# Proteasome subunit beta type-4 (Psmb4), Mus musculus (entries 1 to 240 of 481)

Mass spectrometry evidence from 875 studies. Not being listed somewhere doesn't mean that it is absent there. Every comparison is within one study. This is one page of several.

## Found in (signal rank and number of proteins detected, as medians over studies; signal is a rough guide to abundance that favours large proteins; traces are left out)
  brainstem — no. 200 of 5000 (2 studies, 58 to 350)
  spermatocytes — no. 250 of 7000 (1 study)
  cortical neurons (Mus musculus with West Nile virus) — no. 220 of 4800 (1 study)
  marginal zone B cells — no. 230 of 4900 (1 study)
  splenic marginal zone B cells — no. 230 of 4900 (1 study)
  peritoneal mast cells — no. 240 of 4700 (1 study)
  neuroblastoma tumor — no. 340 of 8200 (2 studies, 280 to 400)
  Hepa 1-6 cells — no. 310 of 6100 (2 studies, 300 to 310)
  lung adenocarcinoma cells — no. 340 of 5500 (1 study)
  bone marrow inflammatory monocytes — no. 380 of 6700 (1 study)
  sperm — no. 320 of 4200 (3 studies, 290 to 660)
  cultured microglia — no. 410 of 7000 (1 study)
  C2C12 cells — no. 380 of 6100 (2 studies, 340 to 430)
  granulosa cells — no. 280 of 3200 (1 study)
  cardiac outflow tract — no. 400 of 6200 (1 study)
  cecal submucosal edema — no. 230 of 2100 (1 study)
  paw skin — no. 430 of 6900 (2 studies, 410 to 440)
  spinal cord macrophages — no. 470 of 8400 (1 study)
  gonadal adipose tissue — no. 430 of 6400 (1 study)
  CD4+ T cells — no. 430 of 6100 (9 studies, middle half 320 to 760)
  MEF cells — no. 400 of 5100 (1 study)
  midbrain — no. 400 of 5100 (1 study)
  cancer-associated fibroblasts — no. 420 of 5500 (1 study)
  large intestine — no. 480 of 7300 (1 study)
  microglia — no. 450 of 5600 (10 studies, middle half 340 to 580)
  dorsal root ganglion — no. 540 of 7900 (3 studies, 470 to 2600)
  small intestine — no. 470 of 6000 (2 studies, 460 to 480)
  natural killer cells — no. 420 of 4600 (2 studies, 310 to 530)
  peritoneal exudate cells — no. 430 of 4700 (1 study)
  IMG microglial cells — no. 570 of 7700 (2 studies, 520 to 610)
  pancreatic epithelial cells — no. 480 of 5400 (1 study)
  Pfa1 cells — no. 420 of 4100 (1 study)
  round spermatids — no. 520 of 6100 (2 studies, 410 to 630)
  BMA3.1A7 cells — no. 490 of 5500 (1 study)
  BV-2 cells — no. 520 of 6000 (5 studies, 420 to 1100)
  primary neurons — no. 650 of 9200 (1 study)
  Neuro-2a cells — no. 490 of 5200 (4 studies, 400 to 1100)
  CD8+ T cells — no. 550 of 6500 (15 studies, middle half 340 to 740)
  retinal progenitor cells — no. 480 of 4700 (1 study)
  pericytes — no. 490 of 5000 (1 study)
  thymus — no. 620 of 7800 (3 studies, 290 to 720)
  splenic red pulp macrophages — no. 560 of 6400 (1 study)
  immortalized bone marrow-derived macrophages — no. 490 of 4800 (4 studies, 430 to 1400)
  GT1-7 cells — no. 430 of 3700 (1 study)
  bEnd.3 cells — no. 520 of 5300 (2 studies, 420 to 610)
  peritoneal macrophages — no. 580 of 6800 (1 study)
  visceral adipose tissue — no. 570 of 6300 (2 studies, 520 to 630)
  kidney glomerulus — no. 680 of 8800 (1 study)
  hippocampal neurons — no. 620 of 7300 (2 studies, 450 to 790)
  spleen — no. 570 of 6100 (13 studies, middle half 490 to 720)
  ileum — no. 580 of 6100 (1 study)
  LM3 cells — no. 570 of 5800 (1 study)
  pre-B cells — no. 410 of 3000 (2 studies, 310 to 510)
  testis — no. 540 of 5200 (9 studies, middle half 490 to 600)
  embryonic cerebral cortex — no. 590 of 6200 (2 studies, 540 to 640)
  mammary tumor cells — no. 400 of 2800 (2 studies, 360 to 430)
  nucleus pulposus — no. 490 of 4300 (1 study)
  epididymal white adipose tissue — no. 550 of 5300 (4 studies, 500 to 990)
  bone marrow — no. 390 of 2600 (5 studies, 280 to 1100)
  cytotoxic T cells — no. 620 of 6600 (5 studies, 550 to 720)
  pancreatic beta cells — no. 400 of 2700 (2 studies, 390 to 410)
  C2C12 myoblasts — no. 320 of 1700 (1 study)
  γδT17 cells — no. 600 of 6100 (1 study)
  spleen T cells — no. 450 of 3300 (1 study)
  late 2-cell embryo — no. 560 of 5200 (2 studies, 440 to 690)
  monocytic MDSCs — no. 340 of 1900 (1 study)
  subcutaneous adipose tissue — no. 620 of 6200 (2 studies, 560 to 690)
  blastocyst — no. 510 of 4200 (5 studies, 320 to 700)
  stomach — no. 700 of 7700 (3 studies, 600 to 1000)
  somites — no. 690 of 7500 (1 study)
  jejunum — no. 540 of 4500 (4 studies, 200 to 590)
  tenocytes — no. 640 of 6200 (1 study)
  subcutaneous white adipose tissue — no. 630 of 6100 (3 studies, 420 to 1000)
  RAW264.7 cells — no. 570 of 4900 (5 studies, 270 to 880)
  induced regulatory T cells — no. 510 of 3800 (1 study)
  distal colon — no. 640 of 6000 (1 study)
  calvarial osteoblasts — no. 580 of 4800 (1 study)
  C2C12 myotubes — no. 500 of 3700 (4 studies, 420 to 650)
  lens fiber cells — no. 400 of 2300 (1 study)
  saliva — no. 440 of 2700 (1 study)
  spermatogonia — no. 650 of 5900 (2 studies, 440 to 860)
  embryo — no. 620 of 5400 (2 studies, 550 to 700)
  forebrain excitatory neurons — no. 580 of 4700 (1 study)
  back skin — no. 510 of 3600 (1 study)
  J774A.1 cells — no. 660 of 5900 (1 study)
  activated T cells — no. 410 of 2300 (1 study)
  ovary — no. 710 of 6900 (2 studies, 470 to 940)
  MutuDC cells — no. 680 of 6400 (1 study)
  ascites — no. 330 of 1500 (2 studies, 300 to 350)
  thoracic aorta — no. 760 of 7900 (1 study)
  late 1-cell embryo — no. 620 of 5200 (2 studies, 480 to 760)
  inhibitory forebrain neurons — no. 530 of 3800 (1 study)
  germinal vesicle oocytes — no. 530 of 3800 (2 studies, 420 to 640)
  cortical cultures (Mus musculus with Human alphaherpesvirus 1) — no. 560 of 4100 (1 study)
  proximal colon — no. 680 of 5900 (1 study)
  seminal vesicle — no. 210 of 560 (1 study)
  neocortex — no. 630 of 5100 (1 study)
  mIMCD-3 cells — no. 620 of 5100 (2 studies, 370 to 880)
  primary myoblasts — no. 630 of 5000 (2 studies, 350 to 900)
  MII oocytes — no. 640 of 5200 (3 studies, 630 to 660)
  circle of Willis — no. 560 of 4000 (1 study)
  anterior presomitic mesoderm — no. 780 of 7500 (1 study)
  Hoxb8 progenitor cells — no. 620 of 4800 (1 study)
  brain interstitial fluid — no. 200 of 510 (1 study)
  kidney (Mus musculus with Mouse kidney parvovirus) — no. 410 of 2100 (1 study)
  leukemia stem cells — no. 710 of 6100 (2 studies, 570 to 850)
  hematopoietic progenitor cells — no. 750 of 6600 (1 study)
  gastruloids — no. 660 of 5000 (1 study)
  immortalized macrophages — no. 550 of 3400 (2 studies, 380 to 720)
  alveolar macrophages — no. 600 of 4000 (1 study)
  T-cell blasts — no. 610 of 4100 (1 study)
  Ba/F3 cells — no. 660 of 4900 (3 studies, 590 to 1100)
  posterior presomitic mesoderm — no. 820 of 7400 (1 study)
  cortical cultures — no. 620 of 4200 (1 study)
  iKras PDAC cells — no. 680 of 5100 (1 study)
  cortical thymic epithelial cells — no. 520 of 2900 (1 study)
  osteoclasts — no. 560 of 3400 (1 study)
  cortical neurons — no. 670 of 4900 (9 studies, middle half 400 to 940)
  peripheral nerve — no. 520 of 2900 (1 study)
  blood progenitor cells — no. 880 of 8300 (1 study)
  bone marrow-derived macrophages — no. 580 of 3600 (13 studies, middle half 530 to 780)
  sciatic nerve — no. 720 of 5500 (6 studies, 570 to 900)
  bone marrow monocytes — no. 620 of 4100 (1 study)
  RAW264.7 cells (Mus musculus with Streptococcus suis) — no. 520 of 2800 (1 study)
  Th2 cells — no. 830 of 7200 (2 studies, 580 to 1100)
  pancreatic ductal adenocarcinoma xenograft (Homo sapiens with Mus musculus) — no. 520 of 2800 (1 study)
  pancreatic cancer cells — no. 840 of 7100 (1 study)
  naive CD8+ T cells — no. 680 of 4700 (2 studies, 450 to 910)
  pancreatic islets — no. 760 of 5700 (6 studies, 430 to 1300)
  dentate gyrus granule cell layer — no. 620 of 3700 (1 study)
  Hoxb8-derived neutrophils — no. 640 of 3900 (1 study)
  forepaw — no. 600 of 3500 (1 study)
  small cell lung cancer cells — no. 780 of 5700 (1 study)
  Hoxb8-derived macrophages — no. 740 of 5100 (2 studies, 420 to 1000)
  spinal cord — no. 600 of 3400 (4 studies, 410 to 770)
  preosteoclasts — no. 770 of 5600 (1 study)
  head — no. 800 of 5800 (1 study)
  corpus callosum — no. 760 of 5100 (2 studies, 460 to 1100)
  activated B cells — no. 940 of 7800 (2 studies, 860 to 1000)
  TtT/GF cells — no. 480 of 2000 (1 study)
  prostate — no. 600 of 3100 (2 studies, 600 to 610)
  rectus femoris muscle — no. 560 of 2700 (1 study)
  NCU10K cells — no. 660 of 3600 (1 study)
  astrocytes — no. 910 of 6800 (2 studies, 590 to 1200)
  Hoxb8-FL cells — no. 560 of 2600 (1 study)
  AML12 cells — no. 700 of 4100 (3 studies, 660 to 1400)
  pancreas — no. 920 of 7000 (3 studies, 660 to 1000)
  bone marrow-derived macrophages (Mus musculus with Mycobacterium avium) — no. 520 of 2100 (1 study)
  rod photoreceptors — no. 360 of 1100 (1 study)
  tail tendon — no. 540 of 2300 (1 study)
  aorta — no. 590 of 2800 (6 studies, 550 to 700)
  embryonic fibroblasts — no. 780 of 4800 (26 studies, middle half 530 to 930)
  EpH4 cells — no. 480 of 1800 (1 study)
  bronchoalveolar lavage fluid — no. 490 of 1900 (2 studies, 270 to 710)
  skin — no. 580 of 2600 (4 studies, 450 to 740)
  neural retina — no. 910 of 6200 (2 studies, 510 to 1300)
  bone marrow-derived dendritic cells — no. 620 of 2900 (2 studies, 520 to 720)
  blood myeloid cells — no. 890 of 6000 (1 study)
  bone marrow stromal cells — no. 330 of 800 (1 study)
  hippocampal CA pyramidal cell layer — no. 710 of 3800 (1 study)
  pancreatic cancer organoids — no. 830 of 5100 (1 study)
  AML cells — no. 870 of 5600 (1 study)
  preCFU-E bone marrow progenitors — no. 780 of 4400 (1 study)
  spleen B cells — no. 900 of 5900 (2 studies, 850 to 960)
  bone marrow pro/pre-B cells — no. 760 of 4200 (1 study)
  muscle stem cells — no. 900 of 5900 (2 studies, 860 to 940)
  feces (microbial community with Mus musculus) — no. 330 of 750 (1 study)
  liver — no. 820 of 4800 (91 studies, middle half 690 to 1100)
  adipose tissue — no. 960 of 6500 (1 study)
  lung neutrophils — no. 750 of 4000 (2 studies, 490 to 1000)
  CLU177 cells — no. 770 of 4100 (1 study)
  forearm bone — no. 950 of 6400 (1 study)
  MIN6 cells — no. 900 of 5600 (2 studies, 820 to 980)
  bone marrow-derived dendritic cells (Mus musculus with Murine coronavirus) — no. 610 of 2600 (1 study)
  embryonic stem cells — no. 850 of 4900 (26 studies, middle half 620 to 1100)
  colon — no. 690 of 3300 (12 studies, middle half 640 to 860)
  tear fluid — no. 440 of 1300 (2 studies, 280 to 590)
  blood plasma — no. 360 of 840 (8 studies, middle half 230 to 420)
  lung fibroblasts — no. 1000 of 7100 (1 study)
  brain endothelial cells — no. 820 of 4300 (5 studies, 570 to 1300)
  lung — no. 880 of 5000 (22 studies, middle half 610 to 1000)
  3T3-L1 adipocytes — no. 680 of 3000 (1 study)
  calvaria — no. 850 of 4600 (1 study)
  naive CD4+ T cells — no. 740 of 3500 (4 studies, 530 to 950)
  intestinal epithelial cells — no. 1100 of 7300 (1 study)
  CGR8 cells — no. 990 of 6000 (1 study)
  intestinal organoids — no. 870 of 4600 (3 studies, 770 to 1100)
  gonadal white adipocytes — no. 1100 of 7600 (1 study)
  NIH-3T3 cells — no. 850 of 4300 (9 studies, middle half 560 to 860)
  neural stem cells — no. 780 of 3600 (4 studies, 660 to 860)
  cortico-hippocampal neurons — no. 800 of 3800 (1 study)
  superior mesenteric artery — no. 640 of 2400 (1 study)
  type II pneumocytes — no. 530 of 1600 (1 study)
  ear dermis — no. 590 of 2000 (1 study)
  neural progenitor cells — no. 910 of 4600 (2 studies, 480 to 1300)
  MPC3 cells — no. 670 of 2500 (1 study)
  pluripotent stem cells — no. 1100 of 7000 (1 study)
  Paneth cells (Mus musculus with Salmonella enterica) — no. 910 of 4600 (1 study)
  cerebral cortex — no. 930 of 4800 (14 studies, middle half 750 to 1300)
  morula — no. 670 of 2400 (4 studies, 260 to 830)
  femur — no. 820 of 3700 (2 studies, 540 to 1100)
  8-cell embryo — no. 600 of 1900 (4 studies, 500 to 670)
  lens — no. 760 of 3100 (2 studies, 710 to 820)
  Th17 cells — no. 940 of 4600 (2 studies, 250 to 1600)
  cochlea — no. 500 of 1300 (1 study)
  retina — no. 770 of 3100 (15 studies, middle half 600 to 990)
  striatum — no. 1000 of 5100 (9 studies, middle half 790 to 1200)
  cerebellum — no. 940 of 4500 (10 studies, middle half 730 to 1100)
  4-cell embryo — no. 580 of 1700 (4 studies, 540 to 690)
  liver-recruited macrophages — no. 950 of 4600 (1 study)
  aortic root — no. 690 of 2400 (1 study)
  hippocampus — no. 900 of 4100 (47 studies, middle half 740 to 1000)
  brain — no. 980 of 4700 (44 studies, middle half 640 to 1300)
  full-grown oocytes — no. 820 of 3200 (2 studies, 790 to 850)
  kidney — no. 1000 of 5100 (26 studies, middle half 770 to 1300)
  cecum — no. 940 of 4200 (1 study)
  CT26 cells — no. 670 of 2100 (1 study)
  soleus muscle — no. 860 of 3500 (8 studies, middle half 640 to 1200)
  pelvis — no. 1100 of 6100 (1 study)
  skeletal muscle — no. 840 of 3200 (16 studies, middle half 680 to 1000)
  lung tumor-derived cells — no. 620 of 1800 (1 study)
  colon crypt stem cells — no. 590 of 1600 (1 study)
  2-cell embryo — no. 640 of 1800 (2 studies, 630 to 650)
  kidney medullary cells — no. 970 of 4200 (1 study)
  metaphase II oocytes — no. 600 of 1600 (1 study)
  Paneth cells — no. 1000 of 4600 (1 study)
  1-cell embryo — no. 670 of 2000 (2 studies, 660 to 680)
  Y1 cells — no. 880 of 3400 (1 study)
  spinal cord neural stem cells — no. 1100 of 5400 (1 study)
  fibroblasts — no. 1200 of 6400 (2 studies, 870 to 1600)
  brown adipose tissue — no. 940 of 3800 (12 studies, middle half 810 to 1100)
  macrophages — no. 1100 of 5500 (2 studies, 1000 to 1300)
  tibialis anterior muscle — no. 670 of 1900 (4 studies, 490 to 840)
  glomerulus — no. 990 of 4100 (4 studies, 240 to 2200)
  hypothalamus — no. 960 of 3900 (9 studies, middle half 690 to 1000)
  gastrocnemius muscle — no. 800 of 2700 (7 studies, 290 to 2100)
  colon absorptive progenitor cells — no. 620 of 1600 (1 study)
  oocytes — no. 920 of 3600 (5 studies, 390 to 1600)
  alveolar type 2 cells — no. 940 of 3700 (1 study)
  oocytes and preimplantation embryos — no. 790 of 2600 (1 study)